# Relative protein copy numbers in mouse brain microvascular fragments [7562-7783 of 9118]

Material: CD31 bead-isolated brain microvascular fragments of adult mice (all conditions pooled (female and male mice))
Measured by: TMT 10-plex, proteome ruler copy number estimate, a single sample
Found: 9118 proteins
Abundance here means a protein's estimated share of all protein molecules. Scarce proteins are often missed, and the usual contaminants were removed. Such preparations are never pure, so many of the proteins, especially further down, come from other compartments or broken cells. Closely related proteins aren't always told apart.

Pdk4 ([Pyruvate dehydrogenase (acetyl-transferring)] kinase isozyme 4, mitochondrial): 1.6 ppm, annotated in: mitochondrion; Fbxw8 (F-box/WD repeat-containing protein 8): 1.6 ppm, annotated in: cytoplasm and perinuclear region; Cep164 (centrosomal protein 164): 1.6 ppm; Cibar1 (CBY1 interacting BAR domain containing 1): 1.6 ppm; Samd1 (Sterile alpha motif domain-containing protein 1): 1.6 ppm, annotated in: nucleus and chromosome; Trim24 (tripartite motif-containing 24): 1.6 ppm; Ppp1r16b (Protein phosphatase 1 regulatory inhibitor subunit 16B): 1.6 ppm, annotated in: cell membrane and nucleus; Cacna2d3 (Voltage-dependent calcium channel subunit alpha-2/delta-3): 1.6 ppm, annotated in: membrane; Zbtb11 (Zinc finger and BTB domain-containing protein 11): 1.6 ppm, annotated in: nucleus and nucleolus; Cmip (C-Maf-inducing protein): 1.6 ppm, annotated in: nucleus and cytoplasm; Smc2 (Structural maintenance of chromosomes protein 2): 1.6 ppm, annotated in: nucleus and cytoplasm; Senp1 (Sentrin-specific protease 1): 1.6 ppm, annotated in: nucleus and cytoplasm.
Zbtb45 (Zinc finger and BTB domain-containing protein 45): 1.6 ppm, annotated in: nucleus; Ppp4r3b (Serine/threonine-protein phosphatase 4 regulatory subunit 3B): 1.6 ppm, annotated in: cytoplasm and cytoskeleton; Nrde2 (Nuclear exosome regulator NRDE2): 1.6 ppm, annotated in: nucleus and nucleolus; Ncor2 (nuclear receptor co-repressor 2): 1.6 ppm; Afg2b (ATPase family gene 2 protein homolog B): 1.6 ppm, annotated in: cytoplasm and cytoskeleton; Rin2 (Ras and Rab interactor 2): 1.6 ppm, annotated in: cytoplasm; Ppp1r3d (protein phosphatase 1, regulatory subunit 3D): 1.6 ppm; Rbpms2 (RNA binding protein with multiple splicing 2): 1.6 ppm; Chka (Choline kinase alpha): 1.6 ppm, annotated in: cytoplasm and cytosol; Tlr9 (Toll-like receptor 9): 1.6 ppm, annotated in: endoplasmic reticulum and endosome; Mbip (MAP3K12-binding inhibitory protein 1): 1.6 ppm, annotated in: nucleus and cytoplasm; Iqcb1 (IQ calmodulin-binding motif-containing protein 1): 1.6 ppm, annotated in: cytoplasm and cytoskeleton.
Cntn2 (Contactin-2): 1.6 ppm, annotated in: cell membrane; Armcx1 (Armadillo repeat-containing X-linked protein 1): 1.6 ppm, annotated in: mitochondrion; Usp33 (ubiquitin specific peptidase 33): 1.5 ppm; Atpsckmt (ATP synthase C subunit lysine N-methyltransferase): 1.5 ppm; Sipa1l3 (Signal-induced proliferation-associated 1-like protein 3): 1.5 ppm, annotated in: apical cell membrane; Tcaim (T cell activation inhibitor, mitochondrial): 1.5 ppm; Polr3e (DNA-directed RNA polymerase III subunit RPC5): 1.5 ppm, annotated in: nucleus; Arhgap21 (Rho GTPase activating protein 21): 1.5 ppm; Jmjd1c (Probable JmjC domain-containing histone demethylation protein 2C): 1.5 ppm, annotated in: nucleus; Dll4 (Delta-like protein 4): 1.5 ppm, annotated in: cell membrane; Cdh11 (Cadherin-11): 1.5 ppm, annotated in: cell membrane; Uri1 (URI1, prefoldin-like chaperone): 1.5 ppm.
Ppip5k1 (Inositol hexakisphosphate and diphosphoinositol-pentakisphosphate kinase 1): 1.5 ppm, annotated in: cytoplasm and cytosol; Kcnk1 (Potassium channel subfamily K member 1): 1.5 ppm, annotated in: cell membrane and recycling endosome; Kat5 (Histone acetyltransferase KAT5): 1.5 ppm, annotated in: nucleus and chromosome; Fxr1 (RNA-binding protein FXR1): 1.5 ppm, annotated in: cytoplasm and cytoplasmic ribonucleoprotein granule; Hectd4 (HECT domain E3 ubiquitin protein ligase 4): 1.5 ppm; Inpp5e (Phosphatidylinositol polyphosphate 5-phosphatase type IV): 1.5 ppm, annotated in: cytoplasm and cytoskeleton; 6030458C11Rik (UPF0489 protein C5orf22 homolog): 1.5 ppm; Pcgf2 (Polycomb group RING finger protein 2): 1.5 ppm, annotated in: nucleus; Gabrb3 (Gamma-aminobutyric acid receptor subunit beta-3): 1.5 ppm, annotated in: postsynaptic cell membrane and cell membrane; Kctd15 (BTB/POZ domain-containing protein KCTD15): 1.5 ppm, annotated in: nucleus; Msh3 (mutS homolog 3): 1.5 ppm; Myo6 (myosin VI): 1.5 ppm.
Bmpr1a (bone morphogenetic protein receptor, type 1A): 1.5 ppm; Apbb1 (amyloid beta (A4) precursor protein-binding, family B, member 1): 1.5 ppm; Gtf2h1 (general transcription factor II H, polypeptide 1): 1.5 ppm; Dagla (Diacylglycerol lipase-alpha): 1.5 ppm, annotated in: cell membrane and cell projection; Afdn (afadin, adherens junction formation factor): 1.5 ppm; Plek2 (Pleckstrin-2): 1.5 ppm, annotated in: cell projection and lamellipodium membrane; Lgi3 (Leucine-rich repeat LGI family member 3): 1.5 ppm, annotated in: secreted and cytoplasmic vesicle; Pik3cd (phosphatidylinositol-4,5-bisphosphate 3-kinase catalytic subunit delta): 1.5 ppm; Polr1a (DNA-directed RNA polymerase I subunit RPA1): 1.5 ppm, annotated in: nucleus and nucleolus; Aars2 (Alanine--tRNA ligase, mitochondrial): 1.5 ppm, annotated in: mitochondrion; Eps15 (epidermal growth factor receptor pathway substrate 15): 1.5 ppm; Npr2 (natriuretic peptide receptor 2): 1.5 ppm.
Tnfaip3 (Tumor necrosis factor alpha-induced protein 3): 1.5 ppm, annotated in: cytoplasm and nucleus; Crtc2 (CREB regulated transcription coactivator 2): 1.5 ppm; Flywch1 (FLYWCH-type zinc finger 1): 1.5 ppm; Srgap2 (SLIT-ROBO Rho GTPase activating protein 2): 1.5 ppm; Focad (Focadhesin): 1.5 ppm, annotated in: cell junction and focal adhesion; Kdm4a (Lysine-specific demethylase 4A): 1.5 ppm, annotated in: nucleus; Vps13d (vacuolar protein sorting 13D): 1.5 ppm; Sgms2 (Phosphatidylcholine:ceramide cholinephosphotransferase 2): 1.5 ppm, annotated in: cell membrane and Golgi; Mnt (Max-binding protein MNT): 1.5 ppm, annotated in: nucleus; Slmap (sarcolemma associated protein): 1.5 ppm; Ube2e2 (ubiquitin-conjugating enzyme E2E 2): 1.5 ppm; St8sia6 (Alpha-2,8-sialyltransferase 8F): 1.5 ppm, annotated in: Golgi.
Fbxl2 (F-box/LRR-repeat protein 2): 1.5 ppm, annotated in: membrane; Epb41l5 (Band 4.1-like protein 5): 1.5 ppm, annotated in: cytoplasm and cell junction; Akr1b8 (Aldose reductase-related protein 2): 1.5 ppm, annotated in: cytoplasm; Ano1 (anoctamin 1, calcium activated chloride channel): 1.5 ppm; Tef (Thyrotroph embryonic factor): 1.5 ppm, annotated in: nucleus; Ppp1r16a (Protein phosphatase 1 regulatory subunit 16A): 1.5 ppm, annotated in: cell membrane; Ncoa1 (Nuclear receptor coactivator 1): 1.5 ppm, annotated in: nucleus; Pak3 (Serine/threonine-protein kinase PAK 3): 1.5 ppm, annotated in: cytoplasm; Rassf5 (Ras association domain-containing protein 5): 1.5 ppm, annotated in: cytoplasm and cytoskeleton; Cfap300 (Cilia- and flagella-associated protein 300): 1.5 ppm, annotated in: cytoplasm and cytoskeleton; Dph1 (2-(3-amino-3-carboxypropyl)histidine synthase subunit 1): 1.5 ppm, annotated in: nucleus and cytoplasm; Rragb (Ras-related GTP-binding protein B): 1.5 ppm, annotated in: cytoplasm and lysosome.
Iffo1 (intermediate filament family orphan 1): 1.5 ppm; Txndc16 (Thioredoxin domain-containing protein 16): 1.5 ppm, annotated in: secreted and endoplasmic reticulum; Rai1 (Retinoic acid-induced protein 1): 1.4 ppm, annotated in: cytoplasm and nucleus; Grm5 (glutamate receptor, metabotropic 5): 1.4 ppm; Pcdh7 (protocadherin 7): 1.4 ppm; Ush1c (USH1 protein network component harmonin): 1.4 ppm; Tlr2 (toll-like receptor 2): 1.4 ppm; Cflar (CASP8 and FADD-like apoptosis regulator): 1.4 ppm; Pum1 (Pumilio homolog 1): 1.4 ppm, annotated in: cytoplasm and p-body; Rbmx (RNA binding motif protein, X chromosome): 1.4 ppm; Abcc3 (ATP-binding cassette sub-family C member 3): 1.4 ppm, annotated in: basolateral cell membrane and basal cell membrane; Xpa (DNA repair protein complementing XP-A cells homolog): 1.4 ppm, annotated in: nucleus.
Ly6h (Lymphocyte antigen 6H): 1.4 ppm, annotated in: cell membrane; Amigo1 (Amphoterin-induced protein 1): 1.4 ppm, annotated in: cell membrane and perikaryon; Slc48a1 (solute carrier family 48 (heme transporter), member 1): 1.4 ppm; Camkk1 (calcium/calmodulin-dependent protein kinase kinase 1, alpha): 1.4 ppm; Gtf2ird1 (general transcription factor II I repeat domain-containing 1): 1.4 ppm; Ror1 (Inactive tyrosine-protein kinase transmembrane receptor ROR1): 1.4 ppm, annotated in: membrane and cell projection; Angpt2 (Angiopoietin-2): 1.4 ppm, annotated in: secreted; Ttc13 (tetratricopeptide repeat domain 13): 1.4 ppm; Tmem237 (transmembrane protein 237): 1.4 ppm; Cntrl (centriolin): 1.4 ppm; Flrt2 (Leucine-rich repeat transmembrane protein FLRT2): 1.4 ppm, annotated in: cell membrane and endoplasmic reticulum; Zmym1 (zinc finger, MYM domain containing 1): 1.4 ppm.
Leprot (Leptin receptor gene-related protein): 1.4 ppm, annotated in: Golgi and endosome membrane; Pan2 (PAN2-PAN3 deadenylation complex catalytic subunit Pan2): 1.4 ppm, annotated in: cytoplasm and p-body; Mark4 (MAP/microtubule affinity-regulating kinase 4): 1.4 ppm, annotated in: cytoplasm and cytoskeleton; Cox11 (Cytochrome c oxidase assembly protein COX11, mitochondrial): 1.4 ppm, annotated in: mitochondrion; Mapkapk3 (MAP kinase-activated protein kinase 3): 1.4 ppm, annotated in: nucleus and cytoplasm; Zfand1 (zinc finger, AN1-type domain 1): 1.4 ppm; Ube2q2 (ubiquitin-conjugating enzyme E2Q family member 2): 1.4 ppm; Aff4 (AF4/FMR2 family member 4): 1.4 ppm, annotated in: nucleus and chromosome; Dcun1d2 (DCN1, defective in cullin neddylation 1, domain containing 2 (S. cerevisiae)): 1.4 ppm; Srgap1 (SLIT-ROBO Rho GTPase activating protein 1): 1.4 ppm; C1qtnf2 (Complement C1q tumor necrosis factor-related protein 2): 1.4 ppm, annotated in: secreted; Myo1g (Unconventional myosin-Ig): 1.4 ppm, annotated in: cell membrane and cell projection.
Kcnn3 (Small conductance calcium-activated potassium channel protein 3): 1.4 ppm, annotated in: cell membrane and cytoplasm; Nfatc1 (nuclear factor of activated T cells, cytoplasmic, calcineurin dependent 1): 1.4 ppm; Cspg5 (Chondroitin sulfate proteoglycan 5): 1.4 ppm, annotated in: cell membrane and synaptic cell membrane; Ablim3 (Actin-binding LIM protein 3): 1.4 ppm, annotated in: cytoplasm; Haus1 (HAUS augmin-like complex subunit 1): 1.4 ppm, annotated in: cytoplasm and cytoskeleton; Rab11fip2 (RAB11 family interacting protein 2 (class I)): 1.4 ppm; Bcas1 (brain enriched myelin associated protein 1): 1.4 ppm; Zc3h12c (Probable ribonuclease ZC3H12C): 1.4 ppm; Esrra (estrogen related receptor, alpha): 1.4 ppm; Fsd1l (fibronectin type III and SPRY domain containing 1-like): 1.4 ppm; Irgq (Immunity-related GTPase family Q protein): 1.4 ppm, annotated in: lysosome and cytoplasmic vesicle; Mapk10 (mitogen-activated protein kinase 10): 1.4 ppm.
Eef1akmt1 (EEF1A lysine methyltransferase 1): 1.4 ppm, annotated in: cytoplasm; Tnrc6b (Trinucleotide repeat-containing gene 6B protein): 1.4 ppm, annotated in: cytoplasm and p-body; Lpar1 (Lysophosphatidic acid receptor 1): 1.4 ppm, annotated in: cell surface and cell membrane; Ift140 (Intraflagellar transport protein 140 homolog): 1.4 ppm, annotated in: cytoplasm and cytoskeleton; Zdhhc18 (Palmitoyltransferase ZDHHC18): 1.4 ppm, annotated in: Golgi; Abcc5 (ATP-binding cassette sub-family C member 5): 1.4 ppm, annotated in: basolateral cell membrane and Golgi; Ginm1 (Glycoprotein integral membrane protein 1): 1.4 ppm, annotated in: membrane; Txndc11 (Thioredoxin domain-containing protein 11): 1.4 ppm, annotated in: endoplasmic reticulum; Igsf3 (Immunoglobulin superfamily member 3): 1.4 ppm, annotated in: membrane; Elavl2 (ELAV like RNA binding protein 1): 1.4 ppm; Ptpn21 (protein tyrosine phosphatase, non-receptor type 21): 1.4 ppm; Tbkbp1 (TBK1 binding protein 1): 1.4 ppm.
Mfap3l (Microfibrillar-associated protein 3-like): 1.4 ppm, annotated in: cell membrane and nucleus; Herc2 (E3 ubiquitin-protein ligase HERC2): 1.4 ppm, annotated in: cytoplasm and cytoskeleton; Mcm2 (DNA replication licensing factor MCM2): 1.4 ppm, annotated in: nucleus and chromosome; Reep4 (Receptor expression-enhancing protein 4): 1.4 ppm, annotated in: endoplasmic reticulum; U2af1l4 (U2 small nuclear RNA auxiliary factor 1-like 4): 1.4 ppm; Plxna4 (Plexin-A4): 1.4 ppm, annotated in: cell membrane; Ubn1 (Ubinuclein-1): 1.4 ppm, annotated in: nucleus and nucleoplasm; Spg11 (Spatacsin): 1.4 ppm, annotated in: cytoplasm and cytosol; Hcn4 (Potassium/sodium hyperpolarization-activated cyclic nucleotide-gated channel 4): 1.4 ppm, annotated in: cell membrane; Rtkn (Rhotekin): 1.4 ppm; Rgp1 (RAB6A-GEF complex partner protein 2): 1.4 ppm, annotated in: cytoplasm and cytosol; Btbd10 (BTB (POZ) domain containing 10): 1.4 ppm.
Slc2a4 (Solute carrier family 2, facilitated glucose transporter member 4): 1.4 ppm, annotated in: cell membrane and endomembrane system; Taf3 (Transcription initiation factor TFIID subunit 3): 1.4 ppm, annotated in: nucleus; Ncoa7 (nuclear receptor coactivator 7): 1.4 ppm; Atxn1 (Ataxin-1): 1.4 ppm, annotated in: cytoplasm and nucleus; Ubap1 (Ubiquitin-associated protein 1): 1.4 ppm, annotated in: cytoplasm and cytosol; Pde7b (phosphodiesterase 7B): 1.4 ppm; Heatr6 (HEAT repeat-containing protein 6): 1.4 ppm; Grb7 (Growth factor receptor-bound protein 7): 1.4 ppm, annotated in: cytoplasm and cell projection; Stk11ip (Serine/threonine-protein kinase 11-interacting protein): 1.4 ppm, annotated in: cytoplasm; Ssh3 (slingshot protein phosphatase 3): 1.3 ppm; Gpc5 (Glypican-5): 1.3 ppm, annotated in: cell membrane and secreted; Pdzd11 (PDZ domain-containing protein 11): 1.3 ppm, annotated in: cytoplasm and cell junction.
AU021092 (UPF0764 protein C16orf89 homolog): 1.3 ppm, annotated in: secreted; Fgd6 (FYVE, RhoGEF and PH domain-containing protein 6): 1.3 ppm, annotated in: cytoplasm and cytoskeleton; Cep83 (Centrosomal protein of 83 kDa): 1.3 ppm, annotated in: cytoplasm and cytoskeleton; Klhl20 (Kelch-like protein 20): 1.3 ppm, annotated in: cytoplasm and perinuclear region; Ciz1 (CDKN1A interacting zinc finger protein 1): 1.3 ppm; Ddx51 (ATP-dependent RNA helicase DDX51): 1.3 ppm, annotated in: nucleus and nucleolus; Bap1 (Ubiquitin carboxyl-terminal hydrolase BAP1): 1.3 ppm, annotated in: cytoplasm and nucleus; Mtrr (5-methyltetrahydrofolate-homocysteine methyltransferase reductase): 1.3 ppm; Gm3839 (predicted pseudogene 3839): 1.3 ppm; Osbpl3 (oxysterol binding protein-like 3): 1.3 ppm; Dop1a (DOP1 leucine zipper like protein A): 1.3 ppm; Disc1 (Disrupted in schizophrenia 1 homolog): 1.3 ppm, annotated in: cytoplasm and cytoskeleton.
Trim33 (tripartite motif-containing 33): 1.3 ppm; Lrrc8d (Volume-regulated anion channel subunit LRRC8D): 1.3 ppm, annotated in: cell membrane and endoplasmic reticulum; Ankrd12 (ankyrin repeat domain 12): 1.3 ppm; Phactr1 (Phosphatase and actin regulator 1): 1.3 ppm, annotated in: cytoplasm and synapse; Arap2 (ArfGAP with RhoGAP domain, ankyrin repeat and PH domain 2): 1.3 ppm; Cbx6 (Chromobox protein homolog 6): 1.3 ppm, annotated in: nucleus and chromosome; Tlr7 (Toll-like receptor 7): 1.3 ppm, annotated in: endosome membrane and endoplasmic reticulum; Hps6 (BLOC-2 complex member HPS6): 1.3 ppm, annotated in: microsome membrane and cytoplasm; Bbs1 (BBSome complex member BBS1): 1.3 ppm, annotated in: cell projection and cilium membrane; Apobec3 (apolipoprotein B mRNA editing enzyme, catalytic polypeptide 3): 1.3 ppm; Ttf2 (Transcription termination factor 2): 1.3 ppm, annotated in: cytoplasm and nucleus; Map4 (microtubule-associated protein 4): 1.3 ppm.
Vldlr (very low density lipoprotein receptor): 1.3 ppm; Pfkfb4 (6-phosphofructo-2-kinase/fructose-2,6-bisphosphatase 4): 1.3 ppm; Strn3 (Striatin-3): 1.3 ppm, annotated in: cytoplasm and membrane; Eif2ak3 (eukaryotic translation initiation factor 2 alpha kinase 3): 1.3 ppm; Gsdme (Gasdermin-E): 1.3 ppm, annotated in: cell membrane and cytoplasm; Fsd1 (Fibronectin type III and SPRY domain-containing protein 1): 1.3 ppm, annotated in: cytoplasm and cytoskeleton; Chac2 (Putative glutathione-specific gamma-glutamylcyclotransferase 2): 1.3 ppm, annotated in: cytoplasm and cytosol; Mtg1 (Mitochondrial ribosome-associated GTPase 1): 1.3 ppm, annotated in: mitochondrion; Rif1 (Telomere-associated protein RIF1): 1.3 ppm, annotated in: nucleus and chromosome; Crppa (CDP-L-ribitol pyrophosphorylase A): 1.3 ppm; Atad2 (ATPase family, AAA domain containing 2): 1.3 ppm; Gramd1b (GRAM domain containing 1B): 1.3 ppm.
D430041D05Rik (RIKEN cDNA D430041D05 gene): 1.3 ppm; Rad17 (Cell cycle checkpoint protein RAD17): 1.3 ppm, annotated in: nucleus and chromosome; Sergef (secretion regulating guanine nucleotide exchange factor): 1.3 ppm; Hook1 (Protein Hook homolog 1): 1.3 ppm, annotated in: cytoplasm and cytoskeleton; Lzts2 (Leucine zipper putative tumor suppressor 2): 1.3 ppm, annotated in: cytoplasm and cytoskeleton; Pak5 (Serine/threonine-protein kinase PAK 5): 1.3 ppm, annotated in: mitochondrion and cytoplasm; Mid2 (midline 2): 1.3 ppm; Nol8 (Nucleolar protein 8): 1.3 ppm, annotated in: nucleus and nucleolus; Ddx54 (ATP-dependent RNA helicase DDX54): 1.3 ppm, annotated in: nucleus and nucleolus; Trappc2 (Trafficking protein particle complex subunit 2): 1.3 ppm, annotated in: cytoplasm and perinuclear region; Apobec1 (apolipoprotein B mRNA editing enzyme, catalytic polypeptide 1): 1.3 ppm; Cacnb1 (calcium channel, voltage-dependent, beta 1 subunit): 1.3 ppm.
Entpd4 (Ectonucleoside triphosphate diphosphohydrolase 4): 1.3 ppm, annotated in: cytoplasmic vesicle and autophagosome membrane; Dynlt3 (Dynein light chain Tctex-type 3): 1.3 ppm, annotated in: nucleus and cytoplasm; Nipal3 (NIPA-like protein 3): 1.3 ppm, annotated in: membrane; Wdr24 (GATOR2 complex protein WDR24): 1.3 ppm, annotated in: lysosome; Itga2 (Integrin alpha-2): 1.3 ppm, annotated in: membrane; Nhsl3 (NHS-like protein 3): 1.3 ppm.